**Whole-cell proteome of human HEK293T cells, pooled from control and PEROXO-Tag-expressing lines (rows 1–392 of 3530)**

HEK293T is a human embryonic kidney-derived cell line widely used for protein expression. Some of these cells were engineered to express a peroxisome-localized triple-HA epitope tag (PEROXO-Tag), which allows peroxisomes to be captured rapidly by anti-HA immunoprecipitation. Here, whole-cell digests from control and tagged cells were pooled and fractionated by high-pH reversed-phase chromatography, mainly to build a reference spectral library used to identify peptides in the quantitative whole-cell and peroxisome pull-down runs.

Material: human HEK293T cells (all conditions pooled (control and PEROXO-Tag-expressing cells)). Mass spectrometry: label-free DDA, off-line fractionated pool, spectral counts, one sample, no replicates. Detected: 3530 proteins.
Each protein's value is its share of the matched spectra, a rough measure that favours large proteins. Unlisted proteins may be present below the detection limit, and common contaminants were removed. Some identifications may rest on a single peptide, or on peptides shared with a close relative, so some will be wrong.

1. ACTB, Actin, cytoplasmic 1 | 8000 ppm
2. TUBB, Tubulin beta chain | 6500 ppm
3. HSP90AB1, Heat shock protein HSP 90-beta | 5800 ppm
4. EEF2, Elongation factor 2 | 5600 ppm
5. PRKDC, DNA-dependent protein kinase catalytic subunit | 5300 ppm
6. NCL, Nucleolin | 3900 ppm
7. HSPD1, 60 kDa heat shock protein, mitochondrial | 3600 ppm
8. CCT8, T-complex protein 1 subunit theta | 3500 ppm
9. HSPA8, Heat shock cognate 71 kDa protein | 3300 ppm
10. EEF1A1, Elongation factor 1-alpha 1 | 3300 ppm
11. DYNC1H1, Cytoplasmic dynein 1 heavy chain 1 | 3200 ppm
12. FASN, Fatty acid synthase | 3200 ppm
13. HNRNPM, Heterogeneous nuclear ribonucleoprotein M | 3200 ppm
14. HSPA1A, Heat shock 70 kDa protein 1A | 3100 ppm
15. TUBA1B, Tubulin alpha-1B chain | 3100 ppm
16. PARP1, Poly [ADP-ribose] polymerase 1 | 2800 ppm
17. HSP90AA1, Heat shock protein HSP 90-alpha | 2800 ppm
18. ENO1, Alpha-enolase | 2800 ppm
19. PKM, Pyruvate kinase PKM | 2700 ppm
20. VCP, Transitional endoplasmic reticulum ATPase | 2600 ppm
21. HSP90B1, Endoplasmin | 2600 ppm
22. HSPA9, Stress-70 protein, mitochondrial | 2600 ppm
23. STIP1, Stress-induced-phosphoprotein 1 | 2500 ppm
24. SLC25A5, ADP/ATP translocase 2 | 2400 ppm
25. FLNA, Filamin-A | 2400 ppm
26. MTHFD1, C-1-tetrahydrofolate synthase, cytoplasmic | 2400 ppm
27. HNRNPA2B1, Heterogeneous nuclear ribonucleoproteins A2/B1 | 2400 ppm
28. MYH9, Myosin-9 | 2300 ppm
29. UBA52, Ubiquitin-ribosomal protein eL40 fusion protein | 2300 ppm
30. CKB, Creatine kinase B-type | 2200 ppm
31. TLN1, Talin-1 | 2200 ppm
32. PRDX1, Peroxiredoxin-1 | 2200 ppm
33. HSPA4, Heat shock 70 kDa protein 4 | 2100 ppm
34. PLS3, Plastin-3 | 2100 ppm
35. RPS3, Small ribosomal subunit protein uS3 | 2100 ppm
36. PA2G4, Proliferation-associated protein 2G4 | 2100 ppm
37. ATP5F1B, ATP synthase F(1) complex subunit beta, mitochondrial | 2100 ppm
38. EPRS1, Bifunctional glutamate/proline--tRNA ligase | 2100 ppm
39. NPM1, Nucleophosmin | 2100 ppm
40. RPS3A, Small ribosomal subunit protein eS1 | 2000 ppm
41. EIF3A, Eukaryotic translation initiation factor 3 subunit A | 2000 ppm
42. SERBP1, SERPINE1 mRNA-binding protein 1 | 2000 ppm
43. TPR, Nucleoprotein TPR | 2000 ppm
44. DHX9, ATP-dependent RNA helicase A | 2000 ppm
45. DDX39B, Spliceosome RNA helicase DDX39B | 2000 ppm
46. LDHB, L-lactate dehydrogenase B chain | 2000 ppm
47. HNRNPK, Heterogeneous nuclear ribonucleoprotein K | 2000 ppm
48. CSE1L, Exportin-2 | 1900 ppm
49. P4HB, Protein disulfide-isomerase | 1900 ppm
50. ALDOA, Fructose-bisphosphate aldolase A | 1900 ppm
51. FKBP4, Peptidyl-prolyl cis-trans isomerase FKBP4 | 1900 ppm
52. HNRNPU, Heterogeneous nuclear ribonucleoprotein U | 1900 ppm
53. EIF4A1, Eukaryotic initiation factor 4A-I | 1900 ppm
54. ACLY, ATP-citrate synthase | 1900 ppm
55. YARS1, Tyrosine--tRNA ligase, cytoplasmic | 1900 ppm
56. TCP1, T-complex protein 1 subunit alpha | 1800 ppm
57. CCT3, T-complex protein 1 subunit gamma | 1800 ppm
58. PABPC1, Polyadenylate-binding protein 1 | 1800 ppm
59. PDIA3, Protein disulfide-isomerase A3 | 1800 ppm
60. ACTN4, Alpha-actinin-4 | 1800 ppm
61. CCT5, T-complex protein 1 subunit epsilon | 1800 ppm
62. CLTC, Clathrin heavy chain 1 | 1800 ppm
63. CCT2, T-complex protein 1 subunit beta | 1700 ppm
64. PGK1, Phosphoglycerate kinase 1 | 1700 ppm
65. SHMT2, Serine hydroxymethyltransferase, mitochondrial | 1700 ppm
66. ATP1A1, Sodium/potassium-transporting ATPase subunit alpha-1 | 1700 ppm
67. DDX17, Probable ATP-dependent RNA helicase DDX17 | 1700 ppm
68. LRPPRC, Leucine-rich PPR motif-containing protein, mitochondrial | 1700 ppm
69. TPI1, Triosephosphate isomerase | 1700 ppm
70. TCOF1, Treacle protein | 1700 ppm
71. MDH2, Malate dehydrogenase, mitochondrial | 1700 ppm
72. FLNB, Filamin-B | 1700 ppm
73. TUFM, Elongation factor Tu, mitochondrial | 1700 ppm
74. TAGLN2, Transgelin-2 | 1700 ppm
75. CANX, Calnexin | 1600 ppm
76. AHCY, Adenosylhomocysteinase | 1600 ppm
77. EIF5A, Eukaryotic translation initiation factor 5A-1 | 1600 ppm
78. LDHA, L-lactate dehydrogenase A chain | 1600 ppm
79. RPL3, Large ribosomal subunit protein uL3 | 1600 ppm
80. RPN1, Dolichyl-diphosphooligosaccharide--protein glycosyltransferase subunit 1 | 1600 ppm
81. TRIM28, Transcription intermediary factor 1-beta | 1600 ppm
82. PPIA, Peptidyl-prolyl cis-trans isomerase A | 1600 ppm
83. RPS19, Small ribosomal subunit protein eS19 | 1600 ppm
84. HSPA5, Endoplasmic reticulum chaperone BiP | 1600 ppm
85. SPTAN1, Spectrin alpha chain, non-erythrocytic 1 | 1600 ppm
86. GANAB, Neutral alpha-glucosidase AB | 1600 ppm
87. ATP5F1A, ATP synthase F(1) complex subunit alpha, mitochondrial | 1600 ppm
88. RAN, GTP-binding nuclear protein Ran | 1600 ppm
89. UBA1, Ubiquitin-like modifier-activating enzyme 1 | 1500 ppm
90. GCN1, Stalled ribosome sensor GCN1 | 1500 ppm
91. GART, Trifunctional purine biosynthetic protein adenosine-3 | 1500 ppm
92. IMMT, MICOS complex subunit MIC60 | 1500 ppm
93. EIF4G1, Eukaryotic translation initiation factor 4 gamma 1 | 1500 ppm
94. YWHAQ, 14-3-3 protein theta | 1500 ppm
95. RPL6, Large ribosomal subunit protein eL6 | 1500 ppm
96. RPL4, Large ribosomal subunit protein uL4 | 1500 ppm
97. HMGB1, High mobility group protein B1 | 1500 ppm
98. TKT, Transketolase | 1500 ppm
99. SNRNP200, U5 small nuclear ribonucleoprotein 200 kDa helicase | 1500 ppm
100. MCM6, DNA replication licensing factor MCM6 | 1500 ppm
101. PDIA4, Protein disulfide-isomerase A4 | 1400 ppm
102. FUBP1, Far upstream element-binding protein 1 | 1400 ppm
103. CCT4, T-complex protein 1 subunit delta | 1400 ppm
104. CFL1, Cofilin-1 | 1400 ppm
105. SPTBN1, Spectrin beta chain, non-erythrocytic 1 | 1400 ppm
106. KHSRP, Far upstream element-binding protein 2 | 1400 ppm
107. HUWE1, E3 ubiquitin-protein ligase HUWE1 | 1400 ppm
108. SND1, Staphylococcal nuclease domain-containing protein 1 | 1400 ppm
109. PCNA, Proliferating cell nuclear antigen | 1400 ppm
110. ALDH18A1, Delta-1-pyrroline-5-carboxylate synthase | 1400 ppm
111. EZR, Ezrin | 1300 ppm
112. EEF1G, Elongation factor 1-gamma | 1300 ppm
113. PHGDH, D-3-phosphoglycerate dehydrogenase | 1300 ppm
114. VCL, Vinculin | 1300 ppm
115. CCT7, T-complex protein 1 subunit eta | 1300 ppm
116. CAD, Multifunctional protein CAD | 1300 ppm
117. YWHAE, 14-3-3 protein epsilon | 1300 ppm
118. RACK1, Small ribosomal subunit protein RACK1 | 1300 ppm
119. MAP4, Microtubule-associated protein 4 | 1300 ppm
120. SUPT16H, FACT complex subunit SPT16 | 1300 ppm
121. CAND1, Cullin-associated NEDD8-dissociated protein 1 | 1300 ppm
122. SRRM2, Serine/arginine repetitive matrix protein 2 | 1300 ppm
123. GTF2I, General transcription factor II-I | 1300 ppm
124. MCM3, DNA replication licensing factor MCM3 | 1300 ppm
125. RAB1A, Ras-related protein Rab-1A | 1300 ppm
126. PPA1, Inorganic pyrophosphatase | 1300 ppm
127. RUVBL2, RuvB-like 2 | 1300 ppm
128. PTMA, Prothymosin alpha | 1300 ppm
129. NME1, Nucleoside diphosphate kinase A | 1200 ppm
130. RPS23, Small ribosomal subunit protein uS12 | 1200 ppm
131. MYH10, Myosin-10 | 1200 ppm
132. PSMD1, 26S proteasome non-ATPase regulatory subunit 1 | 1200 ppm
133. GAPDH, Glyceraldehyde-3-phosphate dehydrogenase | 1200 ppm
134. CKAP5, Cytoskeleton-associated protein 5 | 1200 ppm
135. DDX21, Nucleolar RNA helicase 2 | 1200 ppm
136. IARS1, Isoleucine--tRNA ligase, cytoplasmic | 1200 ppm
137. SF3B3, Splicing factor 3B subunit 3 | 1200 ppm
138. ATIC, Bifunctional purine biosynthesis protein ATIC | 1200 ppm
139. NASP, Nuclear autoantigenic sperm protein | 1200 ppm
140. LMNB1, Lamin-B1 | 1200 ppm
141. ILF3, Interleukin enhancer-binding factor 3 | 1200 ppm
142. SF3B1, Splicing factor 3B subunit 1 | 1200 ppm
143. PRRC2A, Protein PRRC2A | 1100 ppm
144. DDB1, DNA damage-binding protein 1 | 1100 ppm
145. XRCC6, X-ray repair cross-complementing protein 6 | 1100 ppm
146. PPP2R1A, Serine/threonine-protein phosphatase 2A 65 kDa regulatory subunit A alpha isoform | 1100 ppm
147. CCT6A, T-complex protein 1 subunit zeta | 1100 ppm
148. MCM5, DNA replication licensing factor MCM5 | 1100 ppm
149. PRRC2C, Protein PRRC2C | 1100 ppm
150. CS, Citrate synthase, mitochondrial | 1100 ppm
151. NUDC, Nuclear migration protein nudC | 1100 ppm
152. RPL15, Large ribosomal subunit protein eL15 | 1100 ppm
153. RPL7, Large ribosomal subunit protein uL30 | 1100 ppm
154. RPL18A, Large ribosomal subunit protein eL20 | 1100 ppm
155. VARS1, Valine--tRNA ligase | 1100 ppm
156. TARS1, Threonine--tRNA ligase 1, cytoplasmic | 1100 ppm
157. KTN1, Kinectin | 1100 ppm
158. COPA, Coatomer subunit alpha | 1100 ppm
159. HSPH1, Heat shock protein 105 kDa | 1100 ppm
160. LARS1, Leucine--tRNA ligase, cytoplasmic | 1100 ppm
161. EIF3C, Eukaryotic translation initiation factor 3 subunit C | 1100 ppm
162. IQGAP1, Ras GTPase-activating-like protein IQGAP1 | 1100 ppm
163. AARS1, Alanine--tRNA ligase, cytoplasmic | 1100 ppm
164. MCM4, DNA replication licensing factor MCM4 | 1100 ppm
165. PHB2, Prohibitin-2 | 1100 ppm
166. HNRNPH1, Heterogeneous nuclear ribonucleoprotein H | 1100 ppm
167. KHDRBS1, KH domain-containing, RNA-binding, signal transduction-associated protein 1 | 1100 ppm
168. RPL7A, Large ribosomal subunit protein eL8 | 1100 ppm
169. PPIB, Peptidyl-prolyl cis-trans isomerase B | 1100 ppm
170. KPNB1, Importin subunit beta-1 | 1100 ppm
171. RPS18, Small ribosomal subunit protein uS13 | 1100 ppm
172. RPLP0, Large ribosomal subunit protein uL10 | 1000 ppm
173. RPS15A, Small ribosomal subunit protein uS8 | 1000 ppm
174. PHB1, Prohibitin 1 | 1000 ppm
175. PYGL, Glycogen phosphorylase, liver form | 1000 ppm
176. NAA15, N-alpha-acetyltransferase 15, NatA auxiliary subunit | 1000 ppm
177. PSMD3, 26S proteasome non-ATPase regulatory subunit 3 | 1000 ppm
178. HCFC1, Host cell factor 1 | 1000 ppm
179. DDX46, Probable ATP-dependent RNA helicase DDX46 | 1000 ppm
180. GPI, Glucose-6-phosphate isomerase | 1000 ppm
181. GMPS, GMP synthase [glutamine-hydrolyzing] | 1000 ppm
182. PAICS, Bifunctional phosphoribosylaminoimidazole carboxylase/phosphoribosylaminoimidazole succinocarboxamide synthetase | 1000 ppm
183. PDCD6IP, Programmed cell death 6-interacting protein | 1000 ppm
184. SSB, Lupus La protein | 990 ppm
185. SRSF1, Serine/arginine-rich splicing factor 1 | 990 ppm
186. HSPE1, 10 kDa heat shock protein, mitochondrial | 990 ppm
187. HTATSF1, 17S U2 SnRNP complex component HTATSF1 | 980 ppm
188. IPO5, Importin-5 | 980 ppm
189. TRAP1, Heat shock protein 75 kDa, mitochondrial | 980 ppm
190. PSMC2, 26S proteasome regulatory subunit 7 | 980 ppm
191. TMPO, Lamina-associated polypeptide 2, isoform alpha | 980 ppm
192. GOT2, Aspartate aminotransferase, mitochondrial | 980 ppm
193. RPS5, Small ribosomal subunit protein uS7 | 980 ppm
194. EEF1D, Elongation factor 1-delta | 970 ppm
195. PCBP1, Poly(rC)-binding protein 1 | 970 ppm
196. TXN, Thioredoxin | 970 ppm
197. YWHAZ, 14-3-3 protein zeta/delta | 970 ppm
198. VIM, Vimentin | 970 ppm
199. HDLBP, Vigilin | 950 ppm
200. TALDO1, Transaldolase | 950 ppm
201. RRBP1, Ribosome-binding protein 1 | 940 ppm
202. SRRT, Serrate RNA effector molecule homolog | 940 ppm
203. PRDX6, Peroxiredoxin-6 | 940 ppm
204. PFN1, Profilin-1 | 940 ppm
205. RPL10, Large ribosomal subunit protein uL16 | 940 ppm
206. DSP, Desmoplakin | 930 ppm
207. DARS1, Aspartate--tRNA ligase, cytoplasmic | 930 ppm
208. ATAD3A, ATPase family AAA domain-containing protein 3A | 930 ppm
209. XPO1, Exportin-1 | 930 ppm
210. HNRNPD, Heterogeneous nuclear ribonucleoprotein D0 | 920 ppm
211. RPL34, Large ribosomal subunit protein eL34 | 920 ppm
212. ATP5F1C, ATP synthase F(1) complex subunit gamma, mitochondrial | 920 ppm
213. HYOU1, Hypoxia up-regulated protein 1 | 920 ppm
214. SMC2, Structural maintenance of chromosomes protein 2 | 900 ppm
215. HNRNPA1, Heterogeneous nuclear ribonucleoprotein A1 | 900 ppm
216. EIF3B, Eukaryotic translation initiation factor 3 subunit B | 890 ppm
217. MCM7, DNA replication licensing factor MCM7 | 890 ppm
218. RRM1, Ribonucleoside-diphosphate reductase large subunit | 890 ppm
219. NME2P1, Putative nucleoside diphosphate kinase | 890 ppm
220. SMC3, Structural maintenance of chromosomes protein 3 | 880 ppm
221. ATP2A2, Sarcoplasmic/endoplasmic reticulum calcium ATPase 2 | 880 ppm
222. HSD17B4, Peroxisomal multifunctional enzyme type 2 | 880 ppm
223. RPS2, Small ribosomal subunit protein uS5 | 870 ppm
224. EIF4H, Eukaryotic translation initiation factor 4H | 870 ppm
225. RPL28, Large ribosomal subunit protein eL28 | 870 ppm
226. SFPQ, Splicing factor, proline- and glutamine-rich | 870 ppm
227. MCM2, DNA replication licensing factor MCM2 | 870 ppm
228. RARS1, Arginine--tRNA ligase, cytoplasmic | 870 ppm
229. SMC1A, Structural maintenance of chromosomes protein 1A | 850 ppm
230. DDX3X, ATP-dependent RNA helicase DDX3X | 850 ppm
231. SMC4, Structural maintenance of chromosomes protein 4 | 850 ppm
232. ANXA6, Annexin A6 | 850 ppm
233. DHX15, ATP-dependent RNA helicase DHX15 | 850 ppm
234. PSMC6, 26S proteasome regulatory subunit 10B | 850 ppm
235. MDH1, Malate dehydrogenase, cytoplasmic | 850 ppm
236. RPL26, Large ribosomal subunit protein uL24 | 850 ppm
237. CBS, Cystathionine beta-synthase | 840 ppm
238. RPS10, Small ribosomal subunit protein eS10 | 840 ppm
239. PDIA6, Protein disulfide-isomerase A6 | 840 ppm
240. NONO, Non-POU domain-containing octamer-binding protein | 840 ppm
241. RBMX, RNA-binding motif protein, X chromosome | 840 ppm
242. NPEPPS, Puromycin-sensitive aminopeptidase | 840 ppm
243. KIF5B, Kinesin-1 heavy chain | 840 ppm
244. DDX1, ATP-dependent RNA helicase DDX1 | 830 ppm
245. HDGF, Hepatoma-derived growth factor | 830 ppm
246. UQCRC2, Cytochrome b-c1 complex subunit 2, mitochondrial | 830 ppm
247. PGAM1, Phosphoglycerate mutase 1 | 830 ppm
248. RANBP1, Ran-specific GTPase-activating protein | 830 ppm
249. CHD4, Chromodomain-helicase-DNA-binding protein 4 | 820 ppm
250. PSMC1, 26S proteasome regulatory subunit 4 | 820 ppm
251. NAA10, N-alpha-acetyltransferase 10 | 820 ppm
252. BZW1, eIF5-mimic protein 2 | 800 ppm
253. RPL36A, Large ribosomal subunit protein eL42 | 800 ppm
254. SLC25A3, Solute carrier family 25 member 3 | 800 ppm
255. KARS1, Lysine--tRNA ligase | 800 ppm
256. SLC3A2, Amino acid transporter heavy chain SLC3A2 | 800 ppm
257. ABCE1, ATP-binding cassette sub-family E member 1 | 800 ppm
258. PRPF8, Pre-mRNA-processing-splicing factor 8 | 790 ppm
259. MYBBP1A, Myb-binding protein 1A | 790 ppm
260. GDI2, Rab GDP dissociation inhibitor beta | 790 ppm
261. PDHA1, Pyruvate dehydrogenase E1 component subunit alpha, somatic form, mitochondrial | 790 ppm
262. SF3A1, Splicing factor 3A subunit 1 | 790 ppm
263. RPS4X, Small ribosomal subunit protein eS4, X isoform | 790 ppm
264. RUVBL1, RuvB-like 1 | 790 ppm
265. HNRNPC, Heterogeneous nuclear ribonucleoproteins C1/C2 | 780 ppm
266. RPS16, Small ribosomal subunit protein uS9 | 780 ppm
267. PPM1G, Protein phosphatase 1G | 780 ppm
268. IGF2BP1, Insulin-like growth factor 2 mRNA-binding protein 1 | 780 ppm
269. SF3B2, Splicing factor 3B subunit 2 | 780 ppm
270. HK1, Hexokinase-1 | 780 ppm
271. DHX30, ATP-dependent RNA helicase DHX30 | 770 ppm
272. NSF, Vesicle-fusing ATPase | 770 ppm
273. RNPEP, Aminopeptidase B | 770 ppm
274. HNRNPL, Heterogeneous nuclear ribonucleoprotein L | 770 ppm
275. RBBP4, Histone-binding protein RBBP4 | 770 ppm
276. ANP32A, Acidic leucine-rich nuclear phosphoprotein 32 family member A | 770 ppm
277. EIF3I, Eukaryotic translation initiation factor 3 subunit I | 770 ppm
278. PTBP1, Polypyrimidine tract-binding protein 1 | 770 ppm
279. RPS11, Small ribosomal subunit protein uS17 | 770 ppm
280. RAD23B, UV excision repair protein RAD23 homolog B | 760 ppm
281. SRSF3, Serine/arginine-rich splicing factor 3 | 760 ppm
282. LAP3, Cytosol aminopeptidase | 760 ppm
283. MDN1, Midasin | 760 ppm
284. SYNCRIP, Heterogeneous nuclear ribonucleoprotein Q | 760 ppm
285. PSMD2, 26S proteasome non-ATPase regulatory subunit 2 | 740 ppm
286. EIF5B, Eukaryotic translation initiation factor 5B | 740 ppm
287. NSUN2, RNA cytosine C(5)-methyltransferase NSUN2 | 740 ppm
288. DIS3, Exosome complex exonuclease RRP44 | 740 ppm
289. PFAS, Phosphoribosylformylglycinamidine synthase | 740 ppm
290. BZW2, eIF5-mimic protein 1 | 740 ppm
291. DLD, Dihydrolipoyl dehydrogenase, mitochondrial | 740 ppm
292. RPS7, Small ribosomal subunit protein eS7 | 730 ppm
293. RPL30, Large ribosomal subunit protein eL30 | 730 ppm
294. DNAJC7, DnaJ homolog subfamily C member 7 | 730 ppm
295. RPS6, Small ribosomal subunit protein eS6 | 730 ppm
296. RPS9, Small ribosomal subunit protein uS4 | 730 ppm
297. LUC7L2, Putative RNA-binding protein Luc7-like 2 | 720 ppm
298. SLC25A1, Tricarboxylate transport protein, mitochondrial | 720 ppm
299. PSMA1, Proteasome subunit alpha type-1 | 720 ppm
300. STMN1, Stathmin | 720 ppm
301. MSN, Moesin | 720 ppm
302. PRKCSH, Glucosidase 2 subunit beta | 720 ppm
303. AIFM1, Apoptosis-inducing factor 1, mitochondrial | 720 ppm
304. LARP1, La-related protein 1 | 720 ppm
305. NOLC1, Nucleolar and coiled-body phosphoprotein 1 | 710 ppm
306. ATP5PO, ATP synthase peripheral stalk subunit OSCP, mitochondrial | 710 ppm
307. IDH3A, Isocitrate dehydrogenase [NAD] subunit alpha, mitochondrial | 710 ppm
308. APEX1, DNA repair nuclease/redox regulator APEX1 | 710 ppm
309. TRMT10C, tRNA methyltransferase 10 homolog C | 710 ppm
310. CDC37, Hsp90 co-chaperone Cdc37 | 690 ppm
311. SFXN1, Sideroflexin-1 | 690 ppm
312. LRRC47, Leucine-rich repeat-containing protein 47 | 690 ppm
313. EIF2S3, Eukaryotic translation initiation factor 2 subunit 3 | 690 ppm
314. CTPS1, CTP synthase 1 | 680 ppm
315. TOP1, DNA topoisomerase 1 | 680 ppm
316. RPL18, Large ribosomal subunit protein eL18 | 680 ppm
317. RPL13, Large ribosomal subunit protein eL13 | 680 ppm
318. PRDX2, Peroxiredoxin-2 | 680 ppm
319. ACAT2, Acetyl-CoA acetyltransferase, cytosolic | 680 ppm
320. EIF3E, Eukaryotic translation initiation factor 3 subunit E | 680 ppm
321. XRCC5, X-ray repair cross-complementing protein 5 | 680 ppm
322. EIF3L, Eukaryotic translation initiation factor 3 subunit L | 680 ppm
323. MTHFD1L, Monofunctional C1-tetrahydrofolate synthase, mitochondrial | 680 ppm
324. EIF4A3, Eukaryotic initiation factor 4A-III | 680 ppm
325. PLEC, Plectin | 670 ppm
326. IARS2, Isoleucine--tRNA ligase, mitochondrial | 670 ppm
327. MSH6, DNA mismatch repair protein Msh6 | 670 ppm
328. AMOT, Angiomotin | 670 ppm
329. FSCN1, Fascin | 670 ppm
330. CACYBP, Calcyclin-binding protein | 670 ppm
331. PEBP1, Phosphatidylethanolamine-binding protein 1 | 670 ppm
332. RPS13, Small ribosomal subunit protein uS15 | 670 ppm
333. RHOA, Transforming protein RhoA | 660 ppm
334. TBCA, Tubulin-specific chaperone A | 660 ppm
335. API5, Apoptosis inhibitor 5 | 660 ppm
336. RPL8, Large ribosomal subunit protein uL2 | 660 ppm
337. CAPZB, F-actin-capping protein subunit beta | 660 ppm
338. RPL5, Large ribosomal subunit protein uL18 | 660 ppm
339. ANXA2, Annexin A2 | 660 ppm
340. EIF5, Eukaryotic translation initiation factor 5 | 660 ppm
341. RTCB, RNA-splicing ligase RtcB homolog | 660 ppm
342. CTTN, Src substrate cortactin | 660 ppm
343. SRSF6, Serine/arginine-rich splicing factor 6 | 660 ppm
344. IRS4, Insulin receptor substrate 4 | 640 ppm
345. MSH2, DNA mismatch repair protein Msh2 | 640 ppm
346. COPB1, Coatomer subunit beta | 640 ppm
347. ZRANB2, Zinc finger Ran-binding domain-containing protein 2 | 640 ppm
348. FARSB, Phenylalanine--tRNA ligase beta subunit | 640 ppm
349. CIAPIN1, Anamorsin | 640 ppm
350. AKR1B1, Aldo-keto reductase family 1 member B1 | 640 ppm
351. RAB7A, Ras-related protein Rab-7a | 630 ppm
352. YWHAG, 14-3-3 protein gamma | 630 ppm
353. STT3A, Dolichyl-diphosphooligosaccharide--protein glycosyltransferase subunit STT3A | 630 ppm
354. SCRIB, Protein scribble homolog | 630 ppm
355. TFRC, Transferrin receptor protein 1 | 620 ppm
356. HSPA4L, Heat shock 70 kDa protein 4L | 620 ppm
357. DNMT1, DNA (cytosine-5)-methyltransferase 1 | 620 ppm
358. NUP210, Nuclear pore membrane glycoprotein 210 | 620 ppm
359. LMNB2, Lamin-B2 | 620 ppm
360. EIF2S1, Eukaryotic translation initiation factor 2 subunit 1 | 620 ppm
361. ANXA5, Annexin A5 | 620 ppm
362. RPSA, Small ribosomal subunit protein uS2 | 620 ppm
363. YWHAB, 14-3-3 protein beta/alpha | 610 ppm
364. COX4I1, Cytochrome c oxidase subunit 4 isoform 1, mitochondrial | 610 ppm
365. PARK7, Parkinson disease protein 7 | 610 ppm
366. AK2, Adenylate kinase 2, mitochondrial | 610 ppm
367. ETFB, Electron transfer flavoprotein subunit beta | 610 ppm
368. YBX3, Y-box-binding protein 3 | 610 ppm
369. PSMD11, 26S proteasome non-ATPase regulatory subunit 11 | 610 ppm
370. EIF4B, Eukaryotic translation initiation factor 4B | 610 ppm
371. UPF1, Regulator of nonsense transcripts 1 | 610 ppm
372. PRMT5, Protein arginine N-methyltransferase 5 | 610 ppm
373. IDE, Insulin-degrading enzyme | 610 ppm
374. EPB41L2, Band 4.1-like protein 2 | 610 ppm
375. ARCN1, Coatomer subunit delta | 610 ppm
376. FH, Fumarate hydratase, mitochondrial | 590 ppm
377. ACAT1, Acetyl-CoA acetyltransferase, mitochondrial | 590 ppm
378. PDCD5, Programmed cell death protein 5 | 590 ppm
379. BUB3, Mitotic checkpoint protein BUB3 | 590 ppm
380. PSAT1, Phosphoserine aminotransferase | 590 ppm
381. GARS1, Glycine--tRNA ligase | 590 ppm
382. EIF3F, Eukaryotic translation initiation factor 3 subunit F | 590 ppm
383. CAP1, Adenylyl cyclase-associated protein 1 | 590 ppm
384. PSMD6, 26S proteasome non-ATPase regulatory subunit 6 | 590 ppm
385. NCAPD2, Condensin complex subunit 1 | 590 ppm
386. CPNE3, Copine-3 | 590 ppm
387. ASNS, Asparagine synthetase [glutamine-hydrolyzing] | 590 ppm
388. PGM1, Phosphoglucomutase-1 | 590 ppm
389. THRAP3, Thyroid hormone receptor-associated protein 3 | 590 ppm
390. CSDE1, Cold shock domain-containing protein E1 | 590 ppm
391. ATP5PB, ATP synthase peripheral stalk subunit b, mitochondrial | 580 ppm
392. ACTR3, Actin-related protein 3 | 580 ppm

Values are each protein's share of all spectra in a single pooled, fractionated sample, not absolute amounts. The most frequently identified proteins are the usual abundant cytoplasmic machinery: actin and tubulin, HSP90 and HSP70 chaperones, translation elongation factors, glycolytic enzymes and ribosomal proteins, with fatty acid synthase also prominent. Because abundance is based on spectral counts, very large proteins such as DNA-dependent protein kinase (PRKDC) and cytoplasmic dynein heavy chain rank higher than their molar amounts alone would suggest. Cytoplasmic actin 2 (ACTG1) scores low, probably because most of its peptides are shared with ACTB and were credited to that protein.